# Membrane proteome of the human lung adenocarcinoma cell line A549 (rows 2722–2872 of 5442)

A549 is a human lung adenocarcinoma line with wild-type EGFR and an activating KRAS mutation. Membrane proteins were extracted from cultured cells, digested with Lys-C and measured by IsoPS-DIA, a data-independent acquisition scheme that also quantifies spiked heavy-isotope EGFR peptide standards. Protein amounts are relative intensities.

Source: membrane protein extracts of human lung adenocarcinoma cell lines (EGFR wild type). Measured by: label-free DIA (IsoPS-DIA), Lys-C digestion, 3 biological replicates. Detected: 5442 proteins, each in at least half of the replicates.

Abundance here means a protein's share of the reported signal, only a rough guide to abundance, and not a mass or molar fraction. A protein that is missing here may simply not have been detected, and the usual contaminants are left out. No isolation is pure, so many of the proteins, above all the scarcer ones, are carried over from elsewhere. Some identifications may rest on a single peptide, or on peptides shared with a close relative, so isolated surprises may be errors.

2722. EXOC2 (Exocyst complex component 2) — 22 ppm, annotated in: midbody and midbody ring
2723. NUDC (Nuclear migration protein nudC) — 22 ppm, annotated in: cytoplasm and cytoskeleton
2724. DNM1L (Dynamin-1-like protein) — 22 ppm, annotated in: cytoplasm and cytosol
2725. TMEM179B (Transmembrane protein 179B) — 22 ppm, annotated in: membrane
2726. ACTR3 (Actin-related protein 3) — 22 ppm, annotated in: cytoplasm and cytoskeleton
2727. RHOU (Rho-related GTP-binding protein RhoU) — 22 ppm, annotated in: cell membrane and Golgi
2728. GALNT16 (Polypeptide N-acetylgalactosaminyltransferase 16) — 22 ppm, annotated in: Golgi
2729. MESD (LRP chaperone MESD) — 22 ppm, annotated in: endoplasmic reticulum
2730. MTA2 (Metastasis-associated protein MTA2) — 22 ppm, annotated in: nucleus
2731. RGS17 (Regulator of G-protein signaling 17) — 22 ppm, annotated in: membrane and synapse
2732. NUBPL (Iron-sulfur cluster transfer protein NUBPL) — 22 ppm, annotated in: mitochondrion
2733. RPA1 (Replication protein A 70 kDa DNA-binding subunit) — 22 ppm, annotated in: nucleus and pml body
2734. TRIM25 (E3 ubiquitin/ISG15 ligase TRIM25) — 22 ppm, annotated in: cytoplasm and stress granule
2735. TPCN2 (Two pore channel protein 2) — 22 ppm, annotated in: late endosome membrane and lysosome
2736. ATP6V1D (V-type proton ATPase subunit D) — 22 ppm, annotated in: membrane and cytoplasmic vesicle
2737. NHS (Actin remodeling regulator NHS) — 22 ppm, annotated in: apical cell membrane and cell projection
2738. SHTN1 (Shootin-1) — 22 ppm, annotated in: perikaryon and cell projection
2739. TNFRSF10D (Tumor necrosis factor receptor superfamily member 10D) — 22 ppm, annotated in: membrane
2740. ACSM3 (Acyl-coenzyme A synthetase ACSM3, mitochondrial) — 22 ppm, annotated in: mitochondrion
2741. VAMP4 (Vesicle-associated membrane protein 4) — 21 ppm, annotated in: Golgi
2742. LRP6 (Low-density lipoprotein receptor-related protein 6) — 21 ppm, annotated in: cell membrane and endoplasmic reticulum
2743. PAPSS2 (Bifunctional 3'-phosphoadenosine 5'-phosphosulfate synthase 2) — 21 ppm
2744. SORD (Sorbitol dehydrogenase) — 21 ppm, annotated in: mitochondrion and cell projection
2745. SUPV3L1 (ATP-dependent RNA helicase SUPV3L1, mitochondrial) — 21 ppm, annotated in: nucleus and mitochondrion
2746. COPS2 (COP9 signalosome complex subunit 2) — 21 ppm, annotated in: cytoplasm and nucleus
2747. SHC1 (SHC-transforming protein 1) — 21 ppm, annotated in: cytoplasm and cell junction
2748. RMDN3 (Regulator of microtubule dynamics protein 3) — 21 ppm, annotated in: mitochondrion and cytoplasm
2749. CLCN3 (H(+)/Cl(-) exchange transporter 3) — 21 ppm, annotated in: early endosome membrane and late endosome membrane
2750. GEMIN5 (Gem-associated protein 5) — 21 ppm, annotated in: nucleus and nucleoplasm
2751. CHP1 (Calcineurin B homologous protein 1) — 21 ppm, annotated in: nucleus and cytoplasm
2752. MANBA (Beta-mannosidase) — 21 ppm, annotated in: lysosome
2753. PSMB2 (Proteasome subunit beta type-2) — 21 ppm, annotated in: cytoplasm and nucleus
2754. POLR1A (DNA-directed RNA polymerase I subunit RPA1) — 21 ppm, annotated in: nucleus and nucleolus
2755. TTC19 (Tetratricopeptide repeat protein 19, mitochondrial) — 21 ppm, annotated in: mitochondrion
2756. RNF170 (E3 ubiquitin-protein ligase RNF170) — 21 ppm, annotated in: endoplasmic reticulum
2757. PRP4K (Serine/threonine-protein kinase PRP4 homolog) — 21 ppm, annotated in: nucleus and chromosome
2758. CEBPZOS (Protein CEBPZOS) — 21 ppm, annotated in: mitochondrion
2759. LGALS3BP (Galectin-3-binding protein) — 21 ppm, annotated in: secreted and extracellular space
2760. GOLT1A (Vesicle transport protein GOT1A) — 21 ppm, annotated in: Golgi
2761. TMT1A (Thiol S-methyltransferase TMT1A) — 21 ppm, annotated in: lipid droplet and endoplasmic reticulum
2762. PDLIM5 (PDZ and LIM domain protein 5) — 21 ppm, annotated in: postsynaptic density and presynapse
2763. ATRN (Attractin) — 21 ppm, annotated in: cell membrane and secreted
2764. MAGED1 (Melanoma-associated antigen D1) — 21 ppm, annotated in: cytoplasm and cell membrane
2765. PODXL2 (Podocalyxin-like protein 2) — 21 ppm, annotated in: membrane
2766. ROCK2 (Rho-associated protein kinase 2) — 21 ppm, annotated in: cytoplasm and cell membrane
2767. WASHC1/WASH4P/WASH3P/… (WASH complex subunit 1) — 21 ppm, annotated in: early endosome membrane and recycling endosome membrane
2768. RANBP6 (Ran-binding protein 6) — 21 ppm, annotated in: cytoplasm and nucleus
2769. EEPD1 (Endonuclease/exonuclease/phosphatase family domain-containing protein 1) — 21 ppm
2770. GINM1 (Glycoprotein integral membrane protein 1) — 21 ppm, annotated in: membrane
2771. ZDHHC2 (Palmitoyltransferase ZDHHC2) — 21 ppm, annotated in: postsynaptic density and postsynaptic recycling endosome membrane
2772. DIS3 (Exosome complex exonuclease RRP44) — 21 ppm, annotated in: cytoplasm and nucleus
2773. CERS5 (Ceramide synthase 5) — 21 ppm, annotated in: endoplasmic reticulum
2774. FN3K (Fructosamine-3-kinase) — 21 ppm
2775. SARS1 (Serine--tRNA ligase, cytoplasmic) — 21 ppm, annotated in: cytoplasm and nucleus
2776. LARS2 (Leucine--tRNA ligase, mitochondrial) — 21 ppm, annotated in: mitochondrion
2777. GSTP1 (Glutathione S-transferase P) — 21 ppm, annotated in: cytoplasm and mitochondrion
2778. DAPK1 (Death-associated protein kinase 1) — 21 ppm, annotated in: cytoplasm and cytoskeleton
2779. TAP1 (Antigen peptide transporter 1) — 21 ppm, annotated in: endoplasmic reticulum
2780. WDR36 (WD repeat-containing protein 36) — 21 ppm, annotated in: nucleus and nucleolus
2781. SEMA4B (Semaphorin-4B) — 21 ppm, annotated in: membrane
2782. SYMPK (Symplekin) — 21 ppm, annotated in: cytoplasm and cytoskeleton
2783. CHMP4A (Charged multivesicular body protein 4a) — 21 ppm, annotated in: cytoplasmic vesicle membrane and late endosome membrane
2784. HNRNPH2 (Heterogeneous nuclear ribonucleoprotein H2) — 21 ppm, annotated in: nucleus and nucleoplasm
2785. CHIC1 (Cysteine-rich hydrophobic domain-containing protein 1) — 21 ppm, annotated in: cell membrane and cytoplasmic vesicle
2786. MTNAP1 (Mitochondrial nucleoid-associated protein 1) — 21 ppm, annotated in: mitochondrion
2787. NHLRC3 (NHL repeat-containing protein 3) — 21 ppm, annotated in: secreted
2788. CLIC6 (Chloride intracellular channel protein 6) — 21 ppm, annotated in: cytoplasm and cell membrane
2789. CHST12 (Carbohydrate sulfotransferase 12) — 21 ppm, annotated in: Golgi
2790. ACTR1B (Beta-centractin) — 21 ppm, annotated in: cytoplasm and cytoskeleton
2791. TMCO3 (Transmembrane and coiled-coil domain-containing protein 3) — 21 ppm, annotated in: membrane
2792. CPSF6 (Cleavage and polyadenylation specificity factor subunit 6) — 21 ppm, annotated in: nucleus and nucleoplasm
2793. HDGF (Hepatoma-derived growth factor) — 21 ppm, annotated in: nucleus and cytoplasm
2794. ELOVL7 (Very long chain fatty acid elongase 7) — 21 ppm, annotated in: endoplasmic reticulum
2795. SUN2 (SUN domain-containing protein 2) — 21 ppm, annotated in: nucleus and endosome membrane
2796. GALNT12 (Polypeptide N-acetylgalactosaminyltransferase 12) — 21 ppm, annotated in: Golgi
2797. RRM1 (Ribonucleoside-diphosphate reductase large subunit) — 21 ppm, annotated in: cytoplasm
2798. NAA50 (N-alpha-acetyltransferase 50) — 21 ppm, annotated in: cytoplasm and nucleus
2799. LOXL2 (Lysyl oxidase homolog 2) — 21 ppm, annotated in: secreted and extracellular space
2800. PIGQ (Phosphatidylinositol N-acetylglucosaminyltransferase subunit Q) — 21 ppm, annotated in: membrane
2801. RPP30 (Ribonuclease P protein subunit p30) — 21 ppm, annotated in: nucleus and nucleolus
2802. CMC1 (COX assembly mitochondrial protein homolog) — 21 ppm, annotated in: mitochondrion
2803. GOLPH3 (Golgi phosphoprotein 3) — 21 ppm, annotated in: Golgi and mitochondrion
2804. ABCE1 (ATP-binding cassette sub-family E member 1) — 21 ppm, annotated in: cytoplasm and mitochondrion
2805. EXOC3 (Exocyst complex component 3) — 21 ppm, annotated in: cytoplasm and perinuclear region
2806. ALDH5A1 (Succinate-semialdehyde dehydrogenase, mitochondrial) — 21 ppm, annotated in: mitochondrion
2807. RNF121 (E3 ubiquitin ligase RNF121) — 21 ppm, annotated in: endoplasmic reticulum
2808. SFXN2 (Sideroflexin-2) — 21 ppm, annotated in: mitochondrion
2809. GDI1 (Rab GDP dissociation inhibitor alpha) — 20 ppm, annotated in: cytoplasm and Golgi
2810. ACOX3 (Peroxisomal acyl-coenzyme A oxidase 3) — 20 ppm, annotated in: peroxisome
2811. ERBB3 (Receptor tyrosine-protein kinase erbB-3) — 20 ppm, annotated in: cell membrane and secreted
2812. FAM98A (Protein FAM98A) — 20 ppm
2813. CYP2U1 (Cytochrome P450 2U1) — 20 ppm, annotated in: endoplasmic reticulum and microsome membrane
2814. ADCK2 (Uncharacterized aarF domain-containing protein kinase 2) — 20 ppm, annotated in: mitochondrion and membrane
2815. KGD4 (Alpha-ketoglutarate dehydrogenase component 4) — 20 ppm, annotated in: mitochondrion
2816. RHEB (GTP-binding protein Rheb) — 20 ppm, annotated in: endomembrane system and lysosome
2817. TRAF2 (TNF receptor-associated factor 2) — 20 ppm, annotated in: cytoplasm
2818. SLC2A13 (Proton myo-inositol cotransporter) — 20 ppm, annotated in: cell membrane
2819. YWHAH (14-3-3 protein eta) — 20 ppm
2820. BMP2K (BMP-2-inducible protein kinase) — 20 ppm, annotated in: nucleus
2821. PTPN2 (Tyrosine-protein phosphatase non-receptor type 2) — 20 ppm, annotated in: endoplasmic reticulum and nucleus
2822. USO1 (General vesicular transport factor p115) — 20 ppm, annotated in: cytoplasm and cytosol
2823. SMS (Spermine synthase) — 20 ppm
2824. ADGRL2 (Adhesion G protein-coupled receptor L2) — 20 ppm, annotated in: postsynaptic cell membrane
2825. TMEM9B (Transmembrane protein 9B) — 20 ppm, annotated in: lysosome and early endosome membrane
2826. MANF (Mesencephalic astrocyte-derived neurotrophic factor) — 20 ppm, annotated in: secreted and endoplasmic reticulum
2827. DOCK10 (Dedicator of cytokinesis protein 10) — 20 ppm, annotated in: nucleus and cytoplasm
2828. NCS1 (Neuronal calcium sensor 1) — 20 ppm, annotated in: Golgi and postsynaptic density
2829. FUBP1 (Far upstream element-binding protein 1) — 20 ppm, annotated in: nucleus
2830. UBE4A (Ubiquitin conjugation factor E4 A) — 20 ppm, annotated in: cytoplasm
2831. POMT2 (Protein O-mannosyl-transferase 2) — 20 ppm, annotated in: endoplasmic reticulum
2832. CBX3 (Chromobox protein homolog 3) — 20 ppm, annotated in: nucleus
2833. NRDC (Nardilysin) — 20 ppm, annotated in: mitochondrion and cell projection
2834. ANP32B (Acidic leucine-rich nuclear phosphoprotein 32 family member B) — 20 ppm, annotated in: nucleus and cytoplasm
2835. STIM2 (Stromal interaction molecule 2) — 20 ppm, annotated in: endoplasmic reticulum
2836. EIF4A3 (Eukaryotic initiation factor 4A-III) — 20 ppm, annotated in: nucleus and cytoplasm
2837. DNM1 (Dynamin-1) — 20 ppm, annotated in: cell membrane and membrane
2838. HTRA1 (Serine protease HTRA1) — 20 ppm, annotated in: cell membrane and secreted
2839. IMP4 (U3 small nucleolar ribonucleoprotein protein IMP4) — 20 ppm, annotated in: nucleus and nucleolus
2840. TRPC6 (Short transient receptor potential channel 6) — 20 ppm, annotated in: cell membrane
2841. VPS36 (Vacuolar protein-sorting-associated protein 36) — 20 ppm, annotated in: cytoplasm and endosome
2842. GATB (Glutamyl-tRNA(Gln) amidotransferase subunit B, mitochondrial) — 20 ppm, annotated in: mitochondrion
2843. LTBP1 (Latent-transforming growth factor beta-binding protein 1) — 20 ppm, annotated in: secreted and extracellular space
2844. MAVS (Mitochondrial antiviral-signaling protein) — 20 ppm, annotated in: mitochondrion and peroxisome
2845. LIN7C (Protein lin-7 homolog C) — 20 ppm, annotated in: cell membrane and basolateral cell membrane
2846. RAB3GAP1 (Rab3 GTPase-activating protein catalytic subunit) — 20 ppm, annotated in: cytoplasm and endoplasmic reticulum
2847. MSRB2 (Methionine-R-sulfoxide reductase B2, mitochondrial) — 20 ppm, annotated in: mitochondrion
2848. CBR4 (3-oxoacyl-[acyl-carrier-protein] reductase) — 20 ppm, annotated in: mitochondrion
2849. SGMS2 (Phosphatidylcholine:ceramide cholinephosphotransferase 2) — 20 ppm, annotated in: cell membrane and Golgi
2850. NONO (Non-POU domain-containing octamer-binding protein) — 20 ppm, annotated in: nucleus and nucleolus
2851. VASP (Vasodilator-stimulated phosphoprotein) — 20 ppm, annotated in: cytoplasm and cytoskeleton
2852. SLC36A4 (Neutral amino acid uniporter 4) — 20 ppm, annotated in: lysosome
2853. MRPL34 (Large ribosomal subunit protein bL34m) — 20 ppm, annotated in: mitochondrion
2854. NOA1 (Nitric oxide-associated protein 1) — 20 ppm, annotated in: mitochondrion
2855. HPGD (15-hydroxyprostaglandin dehydrogenase [NAD(+)]) — 20 ppm, annotated in: cytoplasm
2856. NDST2 (Bifunctional heparan sulfate N-deacetylase/N-sulfotransferase 2) — 20 ppm, annotated in: Golgi
2857. GSTZ1 (Maleylacetoacetate isomerase) — 20 ppm, annotated in: cytoplasm
2858. NDUFA2 (NADH dehydrogenase [ubiquinone] 1 alpha subcomplex subunit 2) — 20 ppm, annotated in: mitochondrion
2859. MRC2 (C-type mannose receptor 2) — 20 ppm, annotated in: membrane
2860. PXYLP1 (2-phosphoxylose phosphatase 1) — 20 ppm, annotated in: Golgi
2861. C6orf89 (Bombesin receptor-activated protein C6orf89) — 20 ppm, annotated in: Golgi and midbody
2862. GPAM (Glycerol-3-phosphate acyltransferase 1, mitochondrial) — 20 ppm, annotated in: mitochondrion
2863. COQ5 (2-methoxy-6-polyprenyl-1,4-benzoquinol methylase, mitochondrial) — 20 ppm, annotated in: mitochondrion
2864. SARS2 (Serine--tRNA ligase, mitochondrial) — 20 ppm, annotated in: mitochondrion
2865. INTS3 (Integrator complex subunit 3) — 20 ppm, annotated in: nucleus and cytoplasm
2866. ANXA6 (Annexin A6) — 20 ppm, annotated in: cytoplasm and melanosome
2867. EPB41L4B (Band 4.1-like protein 4B) — 20 ppm, annotated in: cytoplasm and cell junction
2868. EXTL2 (Exostosin-like 2) — 20 ppm, annotated in: endoplasmic reticulum and secreted
2869. CYP39A1 (24-hydroxycholesterol 7-alpha-hydroxylase) — 20 ppm, annotated in: endoplasmic reticulum and microsome membrane
2870. ORC4 (Origin recognition complex subunit 4) — 20 ppm, annotated in: nucleus
2871. MOB1B/MOB1A (MOB kinase activator 1B) — 20 ppm, annotated in: cytoplasm and nucleus
2872. URB1 (Nucleolar pre-ribosomal-associated protein 1) — 20 ppm, annotated in: nucleus and nucleolus